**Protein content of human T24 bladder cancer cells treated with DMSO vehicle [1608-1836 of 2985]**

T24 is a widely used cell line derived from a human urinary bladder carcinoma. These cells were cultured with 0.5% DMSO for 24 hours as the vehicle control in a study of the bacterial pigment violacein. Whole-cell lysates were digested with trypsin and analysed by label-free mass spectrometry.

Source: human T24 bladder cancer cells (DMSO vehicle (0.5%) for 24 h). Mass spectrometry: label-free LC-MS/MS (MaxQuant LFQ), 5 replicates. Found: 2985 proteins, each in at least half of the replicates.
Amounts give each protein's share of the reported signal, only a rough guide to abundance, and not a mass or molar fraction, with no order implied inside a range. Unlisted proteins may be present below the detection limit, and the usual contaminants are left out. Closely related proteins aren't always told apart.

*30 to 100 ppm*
Symbol	Accession
ABCD3	P28288
ACBD3	Q9H3P7
ADD1	P35611
ADISSP	Q9GZN8
ADK	P55263
AHCYL1/AHCYL2	O43865
AIP	O00170
AK4	P27144
ANKFY1	Q9P2R3
AP3D1	O14617
AP3M1	Q9Y2T2
ARF6	P62330
ARFGAP2	Q8N6H7
ARL2	P36404
ASF1B	Q9NVP2
ATAD1	Q8NBU5
ATP6V0D1	P61421
AURKB	Q96GD4
CBFB	Q13951
CBX5	P45973
CCDC6	Q16204
CD2AP	Q9Y5K6
CHERP	Q8IWX8
CHLSN	Q9BRJ6
CHMP1A	Q9HD42
CIRBP	Q14011
CISD2	Q8N5K1
COPS2	P61201
CRAT	P43155
CSNK1A1/CSNK1A1L	P48729
CUL3	Q13618
CUL5	Q93034
CYB5A	P00167
CYBA	P13498
DBN1	Q16643
DCPS	Q96C86
DCTPP1	Q9H773
DDX24	Q9GZR7
DDX41	Q9UJV9
DHX16	O60231
DHX36	Q9H2U1
DIMT1	Q9UNQ2
DNPEP	Q9ULA0
DPM3	Q9P2X0
DTD1	Q8TEA8
DYNC1LI2	O43237
DYNLL1	P63167
EEF1E1	O43324
EIF2AK2	P19525
EIF2B1	Q14232
EIF2B3	Q9NR50
EIF2B4	Q9UI10
EIF2B5	Q13144
EMC7	Q9NPA0
EPHX1	P07099
ERAL1	O75616
ETHE1	O95571
EXOSC2	Q13868
EXOSC3	Q9NQT5
EXOSC7	Q15024
FAH	P16930
FAR1	Q8WVX9
FKBP2	P26885
FLOT1	O75955
FTH1	P02794
FTL	P02792
FTSJ3	Q8IY81
GAK	O14976
GALNT2	Q10471
GAPVD1	Q14C86
GCLM	P48507
GIPC1	O14908
GMPPA	Q96IJ6
GNA13	Q14344
GNAI3	P08754
GOLIM4	O00461
GRWD1	Q9BQ67
GTPBP1	O00178
HAGH	Q16775
HAX1	O00165
HIGD1A	Q9Y241
HPCAL1/HPCA	P37235
HSPA1L	P34931
HSPA4L	O95757
HSPBP1	Q9NZL4
IDI1	Q13907
IL18	Q14116
ILVBL	A1L0T0
ISOC1	Q96CN7
IST1	P53990
ITCH	Q96J02
KLC2	Q9H0B6
KPNA1	P52294
KRR1	Q13601
LIMS1/LIMS2	P48059
LRRC40	Q9H9A6
LSG1	Q9H089
LYAR	Q9NX58
MAGED2	Q9UNF1
MBD2	Q9UBB5
MED1	Q15648
MESD	Q14696
MRPL21	Q7Z2W9
MRPL22	Q9NWU5
MRPL38	Q96DV4
MRPL41	Q8IXM3
MRPS28	Q9Y2Q9
MRPS35	P82673
MRPS9	P82933
MRRF	Q96E11
MRTO4	Q9UKD2
MTX2	O75431
MVD	P53602
NDC80	O14777
NDUFA12	Q9UI09
NDUFAF2	Q8N183
NDUFB3	O43676
NDUFB9	Q9Y6M9
NIP7	Q9Y221
NIPSNAP1	Q9BPW8
NOB1	Q9ULX3
NOL6	Q9H6R4
NOSIP	Q9Y314
NRDC	O43847
NT5C2	P49902
NT5E	P21589
NTMT1	Q9BV86
NUP160	Q12769
NUP35	Q8NFH5
OCIAD1	Q9NX40
OGFR	Q9NZT2
ORMDL1/ORMDL3/ORMDL2	Q9P0S3
PAPOLA	P51003
PARVA	Q9NVD7
PDCD4	Q53EL6
PDCD5	O14737
PDLIM7	Q9NR12
PDP1	Q9P0J1
PEX11B	O96011
PEX5	P50542
PGP	A6NDG6
PHF5A	Q7RTV0
PI4K2A	Q9BTU6
PMVK	Q15126
POGZ	Q7Z3K3
POLD2	P49005
POLR2A	P24928
POLR2E	P19388
PPIH	O43447
PPP1R10	Q96QC0
PPP2R2A/PPP2R2D	P63151
PPP2R5D	Q14738
PPP5C	P53041
PRAF2	O60831
PREP	P48147
PRIM1	P49642
PRNP	P04156
PRPF31	Q8WWY3
PRPSAP1	Q14558
PUM1/PUM2	Q14671
RAB8B	Q92930
RABGAP1	Q9Y3P9
RAI14	Q9P0K7
RAP1GDS1	P52306
RB1	P06400
RBFOX2	O43251
RELA	Q04206
RETSAT	Q6NUM9
RHEB	Q15382
RHOT2	Q8IXI1
RMDN3	Q96TC7
RNPS1	Q15287
RPRD2	Q5VT52
RRP1	P56182
SACM1L	Q9NTJ5
SAFB2	Q14151
SAP18	O00422
SDF2L1	Q9HCN8
SEC23B	Q15437
SEC23IP	Q9Y6Y8
SEC63	Q9UGP8
SEPTIN10	Q9P0V9
SERPINB1	P30740
SERPINB5	P36952
SH3GLB2	Q9NR46
SHPK	Q9UHJ6
SLC38A1	Q9H2H9
SMARCB1	Q12824
SMARCC1	Q92922
SNAP23	O00161
SNW1	Q13573
SNX9	Q9Y5X1
SORD	Q00796
SPAG9	O60271
STOM	P27105
STRBP	Q96SI9
STRN	O43815
STX4	Q12846
STX5	Q13190
STX7	O15400
STXBP3	O00186
TARS2	Q9BW92
TAX1BP3	O14907
TBL1XR1	Q9BZK7
THEM6	Q8WUY1
THOC1	Q96FV9
THOC5	Q13769
THOC6	Q86W42
TMEM205	Q6UW68
TRA2A	Q13595
TSG101	Q99816
TSR1	Q2NL82
TUBB2B	Q9BVA1
TUBGCP2	Q9BSJ2
TXNDC9	O14530
UACA	Q9BZF9
UBE2D3	P61077
UBE2M	P61081
UBE3C	Q15386
UQCRQ	O14949
VWA8	A3KMH1
WBP11	Q9Y2W2
WDR5	P61964
XPNPEP1	Q9NQW7
XPOT	O43592
YKT6	O15498
YLPM1	P49750
YTHDF3/YTHDF2	Q7Z739
ZNF326	Q5BKZ1